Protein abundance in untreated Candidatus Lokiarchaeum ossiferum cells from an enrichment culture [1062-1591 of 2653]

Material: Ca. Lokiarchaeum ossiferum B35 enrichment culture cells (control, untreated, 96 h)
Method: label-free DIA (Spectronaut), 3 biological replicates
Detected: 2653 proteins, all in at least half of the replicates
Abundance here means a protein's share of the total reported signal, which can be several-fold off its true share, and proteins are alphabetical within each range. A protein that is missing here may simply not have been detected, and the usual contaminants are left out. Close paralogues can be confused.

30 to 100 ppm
Gene or accession	Protein name
GNAMCCOK_00004	Selenide, water dikinase
GNAMCCOK_00008	Aromatic-amino-acid aminotransferase 2
GNAMCCOK_00036	hypothetical protein
GNAMCCOK_00063	hypothetical protein
GNAMCCOK_00072	Glutamate-1-semialdehyde 2,1-aminomutase
GNAMCCOK_00090	hypothetical protein
GNAMCCOK_00104	Cysteine desulfurase IscS 2
GNAMCCOK_00113	hypothetical protein
GNAMCCOK_00117	hypothetical protein
GNAMCCOK_00138	hypothetical protein
GNAMCCOK_00139	hypothetical protein
GNAMCCOK_00144	hypothetical protein
GNAMCCOK_00152	hypothetical protein
GNAMCCOK_00164	hypothetical protein
GNAMCCOK_00175	hypothetical protein
GNAMCCOK_00185	hypothetical protein
GNAMCCOK_00190	F420-non-reducing hydrogenase iron-sulfur subunit D
GNAMCCOK_00202	hypothetical protein
GNAMCCOK_00209	hypothetical protein
GNAMCCOK_00229	hypothetical protein
GNAMCCOK_00231	hypothetical protein
GNAMCCOK_00245	hypothetical protein
GNAMCCOK_00268	hypothetical protein
GNAMCCOK_00272	2-succinyl-6-hydroxy-2,4-cyclohexadiene-1-carboxylate synthase
GNAMCCOK_00299	2,5-dioxopentanoate dehydrogenase
GNAMCCOK_00302	Dihydrolipoyl dehydrogenase
GNAMCCOK_00318	2-oxoacid:ferredoxin oxidoreductase 2, subunit beta
GNAMCCOK_00323	Hydroxyacylglutathione hydrolase
GNAMCCOK_00328	hypothetical protein
GNAMCCOK_00329	hypothetical protein
GNAMCCOK_00358	hypothetical protein
GNAMCCOK_00359	hypothetical protein
GNAMCCOK_00367	Cysteine desulfurase IscS 2
GNAMCCOK_00392	hypothetical protein
GNAMCCOK_00393	Hydroxyacylglutathione hydrolase
GNAMCCOK_00403	Vitamin B12 import ATP-binding protein BtuD
GNAMCCOK_00426	hypothetical protein
GNAMCCOK_00462	hypothetical protein
GNAMCCOK_00475	hypothetical protein
GNAMCCOK_00478	hypothetical protein
GNAMCCOK_00479	hypothetical protein
GNAMCCOK_00486	hypothetical protein
GNAMCCOK_00487	hypothetical protein
GNAMCCOK_00498	hypothetical protein
GNAMCCOK_00505	hypothetical protein
GNAMCCOK_00508	hypothetical protein
GNAMCCOK_00513	hypothetical protein
GNAMCCOK_00514	hypothetical protein
GNAMCCOK_00520	hypothetical protein
GNAMCCOK_00543	hypothetical protein
GNAMCCOK_00545	hypothetical protein
GNAMCCOK_00549	Vitamin B12 import ATP-binding protein BtuD
GNAMCCOK_00551	hypothetical protein
GNAMCCOK_00561	hypothetical protein
GNAMCCOK_00562	hypothetical protein
GNAMCCOK_00565	hypothetical protein
GNAMCCOK_00569	hypothetical protein
GNAMCCOK_00577	hypothetical protein
GNAMCCOK_00583	hypothetical protein
GNAMCCOK_00587	Zinc transport protein ZntB
GNAMCCOK_00596	hypothetical protein
GNAMCCOK_00605	Acetate--CoA ligase
GNAMCCOK_00606	hypothetical protein
GNAMCCOK_00610	ORC1-type DNA replication protein
GNAMCCOK_00637	hypothetical protein
GNAMCCOK_00640	hypothetical protein
GNAMCCOK_00652	hypothetical protein
GNAMCCOK_00666	hypothetical protein
GNAMCCOK_00674	Ribonuclease J
GNAMCCOK_00676	hypothetical protein
GNAMCCOK_00713	hypothetical protein
GNAMCCOK_00741	Indolepyruvate oxidoreductase subunit IorB
GNAMCCOK_00742	Indolepyruvate oxidoreductase subunit IorA
GNAMCCOK_00758	Carbamoyl-phosphate synthase large chain
GNAMCCOK_00761	hypothetical protein
GNAMCCOK_00771	hypothetical protein
GNAMCCOK_00773	putative ABC transporter ATP-binding protein
GNAMCCOK_00778	hypothetical protein
GNAMCCOK_00780	hypothetical protein
GNAMCCOK_00785	hypothetical protein
GNAMCCOK_00802	hypothetical protein
GNAMCCOK_00815	hypothetical protein
GNAMCCOK_00841	GTP 3',8-cyclase
GNAMCCOK_00850	hypothetical protein
GNAMCCOK_00851	SAMP-activating enzyme E1
GNAMCCOK_00863	hypothetical protein
GNAMCCOK_00865	hypothetical protein
GNAMCCOK_00895	5'-deoxyadenosine deaminase
GNAMCCOK_00921	NADPH dehydrogenase
GNAMCCOK_00942	Tungsten-containing formaldehyde ferredoxin oxidoreductase
GNAMCCOK_00955	DNA double-strand break repair Rad50 ATPase
GNAMCCOK_00965	hypothetical protein
GNAMCCOK_00967	hypothetical protein
GNAMCCOK_00989	Protein-glutamate methylesterase/protein-glutamine glutaminase
GNAMCCOK_00996	hypothetical protein
GNAMCCOK_01003	Bifunctional protein FolD protein
GNAMCCOK_01006	hypothetical protein
GNAMCCOK_01013	hypothetical protein
GNAMCCOK_01015	hypothetical protein
GNAMCCOK_01023	3',5'-cyclic adenosine monophosphate phosphodiesterase CpdA
GNAMCCOK_01029	L-rhamnose 1-dehydrogenase (NADP(+))
GNAMCCOK_01042	hypothetical protein
GNAMCCOK_01092	hypothetical protein
GNAMCCOK_01095	hypothetical protein
GNAMCCOK_01116	NAD(P)H-quinone oxidoreductase subunit I, chloroplastic
GNAMCCOK_01132	hypothetical protein
GNAMCCOK_01134	Potassium-transporting ATPase ATP-binding subunit
GNAMCCOK_01136	hypothetical protein
GNAMCCOK_01149	Iron-sulfur cluster carrier protein
GNAMCCOK_01173	DNA-binding protein
GNAMCCOK_01182	hypothetical protein
GNAMCCOK_01200	hypothetical protein
GNAMCCOK_01230	hypothetical protein
GNAMCCOK_01236	hypothetical protein
GNAMCCOK_01238	hypothetical protein
GNAMCCOK_01244	FKBP-type peptidyl-prolyl cis-trans isomerase
GNAMCCOK_01245	hypothetical protein
GNAMCCOK_01264	hypothetical protein
GNAMCCOK_01269	hypothetical protein
GNAMCCOK_01282	hypothetical protein
GNAMCCOK_01284	hypothetical protein
GNAMCCOK_01290	hypothetical protein
GNAMCCOK_01294	hypothetical protein
GNAMCCOK_01304	hypothetical protein
GNAMCCOK_01307	Histidine--tRNA ligase
GNAMCCOK_01309	hypothetical protein
GNAMCCOK_01319	hypothetical protein
GNAMCCOK_01337	hypothetical protein
GNAMCCOK_01338	hypothetical protein
GNAMCCOK_01339	hypothetical protein
GNAMCCOK_01341	hypothetical protein
GNAMCCOK_01362	hypothetical protein
GNAMCCOK_01363	hypothetical protein
GNAMCCOK_01365	Glutamine synthetase
GNAMCCOK_01390	hypothetical protein
GNAMCCOK_01394	hypothetical protein
GNAMCCOK_01399	hypothetical protein
GNAMCCOK_01415	hypothetical protein
GNAMCCOK_01421	hypothetical protein
GNAMCCOK_01455	Isopropylmalate/citramalate isomerase small subunit
GNAMCCOK_01464	Regulator of RpoS
GNAMCCOK_01468	Phosphopantetheine adenylyltransferase
GNAMCCOK_01477	hypothetical protein
GNAMCCOK_01478	hypothetical protein
GNAMCCOK_01480	putative transaldolase
GNAMCCOK_01484	8-amino-7-oxononanoate synthase
GNAMCCOK_01489	hypothetical protein
GNAMCCOK_01491	hypothetical protein
GNAMCCOK_01492	hypothetical protein
GNAMCCOK_01533	hypothetical protein
GNAMCCOK_01569	hypothetical protein
GNAMCCOK_01571	hypothetical protein
GNAMCCOK_01574	hypothetical protein
GNAMCCOK_01578	Transcription factor S
GNAMCCOK_01594	Adaptive-response sensory-kinase SasA
GNAMCCOK_01598	hypothetical protein
GNAMCCOK_01602	hypothetical protein
GNAMCCOK_01603	hypothetical protein
GNAMCCOK_01604	hypothetical protein
GNAMCCOK_01612	hypothetical protein
GNAMCCOK_01620	hypothetical protein
GNAMCCOK_01636	Aspartate-semialdehyde dehydrogenase
GNAMCCOK_01637	2-methoxy-6-polyprenyl-1,4-benzoquinol methylase, mitochondrial
GNAMCCOK_01646	Thiamine-monophosphate kinase
GNAMCCOK_01647	hypothetical protein
GNAMCCOK_01648	Phosphoglycolate phosphatase
GNAMCCOK_01651	hypothetical protein
GNAMCCOK_01674	Coenzyme A disulfide reductase
GNAMCCOK_01690	hypothetical protein
GNAMCCOK_01696	hypothetical protein
GNAMCCOK_01697	hypothetical protein
GNAMCCOK_01700	Iron-sulfur cluster assembly scaffold protein IscU 2
GNAMCCOK_01711	Putative D-alanyl-D-alanine carboxypeptidase
GNAMCCOK_01727	3-hydroxypropionyl-coenzyme A synthetase
GNAMCCOK_01737	hypothetical protein
GNAMCCOK_01747	hypothetical protein
GNAMCCOK_01789	hypothetical protein
GNAMCCOK_01797	hypothetical protein
GNAMCCOK_01801	4-hydroxybutyrate--CoA ligase 2
GNAMCCOK_01803	Vitamin B12 import ATP-binding protein BtuD
GNAMCCOK_01817	Iron-sulfur cluster carrier protein
GNAMCCOK_01831	hypothetical protein
GNAMCCOK_01832	hypothetical protein
GNAMCCOK_01836	DNA topoisomerase 6 subunit A
GNAMCCOK_01840	Glutamine--fructose-6-phosphate aminotransferase [isomerizing]
GNAMCCOK_01845	hypothetical protein
GNAMCCOK_01848	Proteasome subunit alpha
GNAMCCOK_01861	hypothetical protein
GNAMCCOK_01865	hypothetical protein
GNAMCCOK_01867	hypothetical protein
GNAMCCOK_01875	D-aminoacyl-tRNA deacylase
GNAMCCOK_01878	hypothetical protein
GNAMCCOK_01887	hypothetical protein
GNAMCCOK_01897	Acetyl-CoA decarbonylase/synthase complex subunit beta
GNAMCCOK_01921	hypothetical protein
GNAMCCOK_01976	Exosome complex component Csl4
GNAMCCOK_01979	hypothetical protein
GNAMCCOK_02015	hypothetical protein
GNAMCCOK_02022	H(2)/formate:CoB-CoM heterodisulfide,ferredoxin reductase subunit B2
GNAMCCOK_02024	putative HTH-type transcriptional regulator
GNAMCCOK_02025	hypothetical protein
GNAMCCOK_02067	butyrate:acetyl-CoA coenzyme A-transferase
GNAMCCOK_02076	hypothetical protein
GNAMCCOK_02078	putative deoxyhypusine synthase
GNAMCCOK_02081	Putative snRNP Sm-like protein
GNAMCCOK_02089	hypothetical protein
GNAMCCOK_02109	hypothetical protein
GNAMCCOK_02137	hypothetical protein
GNAMCCOK_02159	hypothetical protein
GNAMCCOK_02161	hypothetical protein
GNAMCCOK_02169	hypothetical protein
GNAMCCOK_02201	hypothetical protein
GNAMCCOK_02205	hypothetical protein
GNAMCCOK_02227	Glutamyl-tRNA(Gln) amidotransferase subunit D
GNAMCCOK_02231	D-xylose 1-dehydrogenase (NADP(+)) 2
GNAMCCOK_02235	hypothetical protein
GNAMCCOK_02246	hypothetical protein
GNAMCCOK_02251	Ion-translocating oxidoreductase complex subunit B
GNAMCCOK_02266	Dihydroorotate dehydrogenase
GNAMCCOK_02273	hypothetical protein
GNAMCCOK_02277	hypothetical protein
GNAMCCOK_02289	Protein pelota
GNAMCCOK_02292	Nucleoside diphosphate kinase
GNAMCCOK_02321	hypothetical protein
GNAMCCOK_02329	butyrate:acetyl-CoA coenzyme A-transferase
GNAMCCOK_02333	DNA mismatch repair protein MutS
GNAMCCOK_02362	hypothetical protein
GNAMCCOK_02364	hypothetical protein
GNAMCCOK_02384	hypothetical protein
GNAMCCOK_02387	hypothetical protein
GNAMCCOK_02404	hypothetical protein
GNAMCCOK_02410	hypothetical protein
GNAMCCOK_02418	hypothetical protein
GNAMCCOK_02422	Tungsten-containing aldehyde ferredoxin oxidoreductase
GNAMCCOK_02425	hypothetical protein
GNAMCCOK_02430	hypothetical protein
GNAMCCOK_02437	hypothetical protein
GNAMCCOK_02445	hypothetical protein
GNAMCCOK_02483	hypothetical protein
GNAMCCOK_02491	Iron-sulfur flavoprotein
GNAMCCOK_02493	hypothetical protein
GNAMCCOK_02508	hypothetical protein
GNAMCCOK_02511	hypothetical protein
GNAMCCOK_02519	hypothetical protein
GNAMCCOK_02520	DNA polymerase II large subunit
GNAMCCOK_02526	hypothetical protein
GNAMCCOK_02529	Adaptive-response sensory-kinase SasA
GNAMCCOK_02530	hypothetical protein
GNAMCCOK_02534	hypothetical protein
GNAMCCOK_02555	hypothetical protein
GNAMCCOK_02566	Protein archease
GNAMCCOK_02578	hypothetical protein
GNAMCCOK_02579	hypothetical protein
GNAMCCOK_02612	hypothetical protein
GNAMCCOK_02633	hypothetical protein
GNAMCCOK_02646	hypothetical protein
GNAMCCOK_02651	Proteasome-activating nucleotidase
GNAMCCOK_02655	hypothetical protein
GNAMCCOK_02657	Peptide chain release factor subunit 1
GNAMCCOK_02673	hypothetical protein
GNAMCCOK_02685	hypothetical protein
GNAMCCOK_02688	hypothetical protein
GNAMCCOK_02690	hypothetical protein
GNAMCCOK_02700	hypothetical protein
GNAMCCOK_02701	hypothetical protein
GNAMCCOK_02708	hypothetical protein
GNAMCCOK_02711	hypothetical protein
GNAMCCOK_02720	Ferredoxin-type protein NapF
GNAMCCOK_02721	hypothetical protein
GNAMCCOK_02726	Obg-like ATPase 1
GNAMCCOK_02731	hypothetical protein
GNAMCCOK_02758	hypothetical protein
GNAMCCOK_02763	hypothetical protein
GNAMCCOK_02765	hypothetical protein
GNAMCCOK_02782	hypothetical protein
GNAMCCOK_02783	hypothetical protein
GNAMCCOK_02790	hypothetical protein
GNAMCCOK_02818	hypothetical protein
GNAMCCOK_02825	hypothetical protein
GNAMCCOK_02834	hypothetical protein
GNAMCCOK_02835	hypothetical protein
GNAMCCOK_02843	hypothetical protein
GNAMCCOK_02848	Glyceraldehyde 3-phosphate phosphatase
GNAMCCOK_02855	hypothetical protein
GNAMCCOK_02857	50S ribosomal protein L15e
GNAMCCOK_02858	hypothetical protein
GNAMCCOK_02867	hypothetical protein
GNAMCCOK_02870	hypothetical protein
GNAMCCOK_02878	Protein CysO
GNAMCCOK_02902	Bifunctional F420 biosynthesis protein FbiB
GNAMCCOK_02906	hypothetical protein
GNAMCCOK_02907	hypothetical protein
GNAMCCOK_02911	hypothetical protein
GNAMCCOK_02915	Inositol 2-dehydrogenase/D-chiro-inositol 3-dehydrogenase
GNAMCCOK_02921	hypothetical protein
GNAMCCOK_02934	hypothetical protein
GNAMCCOK_02938	hypothetical protein
GNAMCCOK_02944	hypothetical protein
GNAMCCOK_02961	putative branched-chain amino acid transport ATP-binding protein LivG
GNAMCCOK_02974	Sensor histidine kinase RcsC
GNAMCCOK_02981	hypothetical protein
GNAMCCOK_02982	2-methoxy-6-polyprenyl-1,4-benzoquinol methylase, mitochondrial
GNAMCCOK_02984	hypothetical protein
GNAMCCOK_02988	hypothetical protein
GNAMCCOK_03003	SAMP-activating enzyme E1
GNAMCCOK_03011	hypothetical protein
GNAMCCOK_03030	2-isopropylmalate synthase
GNAMCCOK_03039	3-isopropylmalate/3-methylmalate dehydrogenase
GNAMCCOK_03046	hypothetical protein
GNAMCCOK_03058	hypothetical protein
GNAMCCOK_03060	hypothetical protein
GNAMCCOK_03064	Inositol 2-dehydrogenase/D-chiro-inositol 3-dehydrogenase
GNAMCCOK_03071	Sensor histidine kinase RcsC
GNAMCCOK_03083	hypothetical protein
GNAMCCOK_03111	hypothetical protein
GNAMCCOK_03115	Carnitine operon protein CaiE
GNAMCCOK_03130	2-methoxy-6-polyprenyl-1,4-benzoquinol methylase, mitochondrial
GNAMCCOK_03146	hypothetical protein
GNAMCCOK_03147	Vitamin B12 import ATP-binding protein BtuD
GNAMCCOK_03173	hypothetical protein
GNAMCCOK_03177	hypothetical protein
GNAMCCOK_03191	hypothetical protein
GNAMCCOK_03193	hypothetical protein
GNAMCCOK_03200	hypothetical protein
GNAMCCOK_03203	hypothetical protein
GNAMCCOK_03210	hypothetical protein
GNAMCCOK_03215	L-fuculose phosphate aldolase
GNAMCCOK_03236	hypothetical protein
GNAMCCOK_03243	hypothetical protein
GNAMCCOK_03255	Cysteine--tRNA ligase
GNAMCCOK_03285	hypothetical protein
GNAMCCOK_03286	hypothetical protein
GNAMCCOK_03303	hypothetical protein
GNAMCCOK_03316	hypothetical protein
GNAMCCOK_03322	Peptidase E
GNAMCCOK_03327	Glycerol kinase
GNAMCCOK_03337	hypothetical protein
GNAMCCOK_03355	hypothetical protein
GNAMCCOK_03369	hypothetical protein
GNAMCCOK_03373	Fatty acid oxidation complex subunit alpha
GNAMCCOK_03383	hypothetical protein
GNAMCCOK_03389	hypothetical protein
GNAMCCOK_03403	hypothetical protein
GNAMCCOK_03414	hypothetical protein
GNAMCCOK_03435	hypothetical protein
GNAMCCOK_03440	Regulator of RpoS
GNAMCCOK_03459	hypothetical protein
GNAMCCOK_03490	hypothetical protein
GNAMCCOK_03497	hypothetical protein
GNAMCCOK_03500	hypothetical protein
GNAMCCOK_03505	Homoisocitrate dehydrogenase
GNAMCCOK_03508	Bifunctional protein GlmU
GNAMCCOK_03543	Adaptive-response sensory-kinase SasA
GNAMCCOK_03562	hypothetical protein
GNAMCCOK_03577	hypothetical protein
GNAMCCOK_03597	30S ribosomal protein S19
GNAMCCOK_03622	hypothetical protein
GNAMCCOK_03625	Tritrans,polycis-undecaprenyl-diphosphate synthase (GGDP specific)
GNAMCCOK_03626	Short chain isoprenyl diphosphate synthase
GNAMCCOK_03627	Isopentenyl-diphosphate delta-isomerase
GNAMCCOK_03628	Isopentenyl phosphate kinase
GNAMCCOK_03646	Phospho-N-acetylmuramoyl-pentapeptide-transferase
GNAMCCOK_03655	Translation initiation factor 1A
GNAMCCOK_03664	hypothetical protein
GNAMCCOK_03682	Beta-galactosidase
GNAMCCOK_03690	Pyridinium-3,5-bisthiocarboxylic acid mononucleotide nickel insertion protein
GNAMCCOK_03706	hypothetical protein
GNAMCCOK_03707	hypothetical protein
GNAMCCOK_03725	Formate dehydrogenase, mitochondrial
GNAMCCOK_03737	hypothetical protein
GNAMCCOK_03743	hypothetical protein
GNAMCCOK_03747	Ribose-5-phosphate isomerase A
GNAMCCOK_03758	hypothetical protein
GNAMCCOK_03759	hypothetical protein
GNAMCCOK_03760	NAD(P)H-quinone oxidoreductase subunit H, chloroplastic
GNAMCCOK_03764	hypothetical protein
GNAMCCOK_03784	Cysteine desulfurase IscS 2
GNAMCCOK_03794	hypothetical protein
GNAMCCOK_03797	hypothetical protein
GNAMCCOK_03841	hypothetical protein
GNAMCCOK_03850	hypothetical protein
GNAMCCOK_03860	hypothetical protein
GNAMCCOK_03863	3-phenylpropionate-dihydrodiol/cinnamic acid-dihydrodiol dehydrogenase
GNAMCCOK_03874	2,3-diketo-5-methylthiopentyl-1-phosphate enolase
GNAMCCOK_03875	Ribulose bisphosphate carboxylase
GNAMCCOK_03901	hypothetical protein
GNAMCCOK_03906	Glucose-6-phosphate isomerase
GNAMCCOK_03909	hypothetical protein
GNAMCCOK_03914	hypothetical protein
GNAMCCOK_03915	hypothetical protein
GNAMCCOK_03919	Chemotaxis protein CheY
GNAMCCOK_03925	hypothetical protein
GNAMCCOK_03953	Acetylornithine/succinyldiaminopimelate aminotransferase
GNAMCCOK_03960	hypothetical protein
GNAMCCOK_03980	hypothetical protein
GNAMCCOK_03991	hypothetical protein
GNAMCCOK_03992	hypothetical protein
GNAMCCOK_03998	hypothetical protein
GNAMCCOK_04005	2-methoxy-6-polyprenyl-1,4-benzoquinol methylase, mitochondrial
GNAMCCOK_04015	Replication factor C small subunit
GNAMCCOK_04017	hypothetical protein
GNAMCCOK_04027	Zinc metalloprotease TldD
GNAMCCOK_04035	hypothetical protein
GNAMCCOK_04041	Aromatic-amino-acid aminotransferase 2
GNAMCCOK_04056	hypothetical protein
GNAMCCOK_04083	hypothetical protein
GNAMCCOK_04089	hypothetical protein
GNAMCCOK_04109	hypothetical protein
GNAMCCOK_04113	D-lactate dehydrogenase (acceptor)
GNAMCCOK_04114	Dihydromethanophenazine:CoB--CoM heterodisulfide reductase subunit D
GNAMCCOK_04119	hypothetical protein
GNAMCCOK_04133	hypothetical protein
GNAMCCOK_04149	hypothetical protein
GNAMCCOK_04159	hypothetical protein
GNAMCCOK_04163	hypothetical protein
GNAMCCOK_04171	hypothetical protein
GNAMCCOK_04177	hypothetical protein
GNAMCCOK_04188	hypothetical protein
GNAMCCOK_04190	hypothetical protein
GNAMCCOK_04200	hypothetical protein
GNAMCCOK_04202	TATA-box-binding protein
GNAMCCOK_04203	hypothetical protein
GNAMCCOK_04207	hypothetical protein
GNAMCCOK_04214	NAD-dependent malic enzyme
GNAMCCOK_04229	hypothetical protein
GNAMCCOK_04239	Isopentenyl-diphosphate delta-isomerase
GNAMCCOK_04247	hypothetical protein
GNAMCCOK_04260	hypothetical protein
GNAMCCOK_04266	hypothetical protein
GNAMCCOK_04272	30S ribosomal protein S8e
GNAMCCOK_04277	hypothetical protein
GNAMCCOK_04291	hypothetical protein
GNAMCCOK_04313	D-inositol-3-phosphate glycosyltransferase
GNAMCCOK_04365	hypothetical protein
GNAMCCOK_04366	Bifunctional protein GlmU
GNAMCCOK_04368	UDP-4-amino-4-deoxy-L-arabinose--oxoglutarate aminotransferase
GNAMCCOK_04372	hypothetical protein
GNAMCCOK_04373	UDP-N-acetylglucosamine 2-epimerase
GNAMCCOK_04377	hypothetical protein
GNAMCCOK_04378	hypothetical protein
GNAMCCOK_04388	hypothetical protein
GNAMCCOK_04391	putative ABC transporter ATP-binding protein
GNAMCCOK_04394	hypothetical protein
GNAMCCOK_04404	Fe/S biogenesis protein NfuA
GNAMCCOK_04406	hypothetical protein
GNAMCCOK_04411	hypothetical protein
GNAMCCOK_04414	N5-carboxyaminoimidazole ribonucleotide mutase
GNAMCCOK_04416	Sensor histidine kinase RcsC
GNAMCCOK_04422	hypothetical protein
GNAMCCOK_04427	hypothetical protein
GNAMCCOK_04431	hypothetical protein
GNAMCCOK_04433	hypothetical protein
GNAMCCOK_04437	hypothetical protein
GNAMCCOK_04438	hypothetical protein
GNAMCCOK_04440	hypothetical protein
GNAMCCOK_04473	hypothetical protein
GNAMCCOK_04484	hypothetical protein
GNAMCCOK_04488	GDP-mannose 4,6-dehydratase
GNAMCCOK_04497	hypothetical protein
GNAMCCOK_04499	hypothetical protein
GNAMCCOK_04501	hypothetical protein
GNAMCCOK_04509	2-succinylbenzoate--CoA ligase
GNAMCCOK_04525	hypothetical protein
GNAMCCOK_04536	hypothetical protein
GNAMCCOK_04543	hypothetical protein
GNAMCCOK_04551	hypothetical protein
GNAMCCOK_04562	Glycogen synthase
GNAMCCOK_04572	Pyruvate kinase
GNAMCCOK_04595	hypothetical protein
GNAMCCOK_04600	Amidophosphoribosyltransferase
GNAMCCOK_04601	Phosphoribosylformylglycinamidine synthase subunit PurQ
GNAMCCOK_04603	hypothetical protein
GNAMCCOK_04606	hypothetical protein
GNAMCCOK_04620	hypothetical protein
GNAMCCOK_04632	hypothetical protein
GNAMCCOK_04637	Bifunctional protein GlmU
GNAMCCOK_04643	hypothetical protein
GNAMCCOK_04644	hypothetical protein
GNAMCCOK_04648	DNA ligase
GNAMCCOK_04652	AMP phosphorylase
GNAMCCOK_04656	Regulator of RpoS
GNAMCCOK_04664	hypothetical protein
GNAMCCOK_04665	hypothetical protein
GNAMCCOK_04673	Iron-sulfur flavoprotein
GNAMCCOK_04682	Phosphoglucomutase/phosphomannomutase
GNAMCCOK_04686	hypothetical protein
GNAMCCOK_04687	hypothetical protein
GNAMCCOK_04698	hypothetical protein
GNAMCCOK_04707	hypothetical protein
GNAMCCOK_04744	hypothetical protein
GNAMCCOK_04755	hypothetical protein
GNAMCCOK_04761	Xaa-Pro dipeptidase
GNAMCCOK_04764	2-methoxy-6-polyprenyl-1,4-benzoquinol methylase, mitochondrial
GNAMCCOK_04766	hypothetical protein
GNAMCCOK_04777	hypothetical protein
GNAMCCOK_04780	hypothetical protein
GNAMCCOK_04791	hypothetical protein
GNAMCCOK_04792	hypothetical protein
GNAMCCOK_04805	hypothetical protein
GNAMCCOK_04859	hypothetical protein
GNAMCCOK_04860	hypothetical protein
GNAMCCOK_04867	hypothetical protein
GNAMCCOK_04875	hypothetical protein
GNAMCCOK_04876	hypothetical protein
GNAMCCOK_04887	hypothetical protein
GNAMCCOK_04892	hypothetical protein
GNAMCCOK_04908	Adenosylcobinamide-phosphate guanylyltransferase
GNAMCCOK_04914	Vitamin B12 import ATP-binding protein BtuD
GNAMCCOK_04926	hypothetical protein
GNAMCCOK_04929	hypothetical protein
GNAMCCOK_04936	hypothetical protein
GNAMCCOK_04956	hypothetical protein
GNAMCCOK_04960	D-aminopeptidase
GNAMCCOK_04961	hypothetical protein
GNAMCCOK_04973	hypothetical protein
GNAMCCOK_04976	Tyrosine--tRNA ligase
GNAMCCOK_04981	hypothetical protein
GNAMCCOK_05010	hypothetical protein
GNAMCCOK_05025	hypothetical protein
GNAMCCOK_05026	hypothetical protein
GNAMCCOK_05046	hypothetical protein
GNAMCCOK_05065	hypothetical protein
GNAMCCOK_05072	hypothetical protein
GNAMCCOK_05081	hypothetical protein
GNAMCCOK_05100	HTH-type transcriptional regulator MntR
GNAMCCOK_05101	hypothetical protein
GNAMCCOK_05117	hypothetical protein
GNAMCCOK_05136	hypothetical protein
GNAMCCOK_05141	hypothetical protein
GNAMCCOK_05156	hypothetical protein